## Drosophila melanogaster Hsdl2 (Hydroxysteroid dehydrogenase-like protein 2)

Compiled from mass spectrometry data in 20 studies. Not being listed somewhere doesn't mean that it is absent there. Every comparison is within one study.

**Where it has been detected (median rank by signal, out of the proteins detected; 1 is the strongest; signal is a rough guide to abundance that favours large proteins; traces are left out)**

* flight muscle [no. 250 of 2200 (1 study)]
* head [no. 470 of 5300 (3 studies, 390 to 530)]
* S2R+ cells [no. 450 of 4200 (1 study)]
* embryo [no. 280 of 1600 (1 study)]
* trachea [no. 220 of 700 (1 study)]
* testis [no. 750 of 5700 (1 study)]
* midgut [no. 500 of 1400 (3 studies, 200 to 860)]
* prepupa [no. 1300 of 6900 (1 study)]
* larva [no. 1100 of 5100 (2 studies, 640 to 1600)]
* S2 cells (Drosophila melanogaster with Cricket paralysis virus) [no. 620 of 1400 (1 study)]
* S2 cells [no. 650 of 1400 (1 study)]
* male accessory gland [no. 680 of 1500 (1 study)]
* female reproductive tract [no. 970 of 1700 (1 study)]

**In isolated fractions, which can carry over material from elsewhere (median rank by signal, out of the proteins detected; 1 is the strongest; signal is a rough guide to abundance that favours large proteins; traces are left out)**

* S2 cells, lipid droplets [no. 410 of 4100 (1 study)]
* L2-4 cells, soluble nuclear extract [no. 430 of 3800 (1 study)]
* brain, mitochondria [no. 440 of 2000 (1 study)]
* L2-4 cells, chromatin [no. 590 of 3400 (1 study)]
* L2-4 cells, membranes [no. 950 of 3900 (1 study)]

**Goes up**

* dissected guts of adult male Drosophila melanogaster; P. entomophila infection (6 h) vs uninfected: 1.8-fold (n=5)
* dissected guts of adult male Drosophila melanogaster; P. entomophila infection (16 h) vs uninfected: 2-fold (n=5)
* dissected guts of adult female Drosophila melanogaster; P. entomophila infection (16 h) vs uninfected: 2.2-fold (n=5)

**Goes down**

* indirect flight muscles of adult Drosophila melanogaster; salm knockdown vs wild type: 1.4-fold (n=2)

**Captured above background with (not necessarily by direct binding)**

* NeutrAvidin pull-downs of biotinylated proteins from fat body of Drosophila melanogaster larvae 6 h after wing imaginal disc ablation; Golgi Mgat2-TurboID vs cytosolic V5-TurboID labeling: 2.5-fold (n=3)
* NeutrAvidin pull-downs of biotinylated proteins from fat body of Drosophila melanogaster larvae 0 h after wing imaginal disc ablation; Golgi Mgat2-TurboID vs cytosolic V5-TurboID labeling: 2.2-fold (n=3)

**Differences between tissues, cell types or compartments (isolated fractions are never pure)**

* Drosophila melanogaster; jump muscle vs flight muscle: 2.5-fold lower (n=2)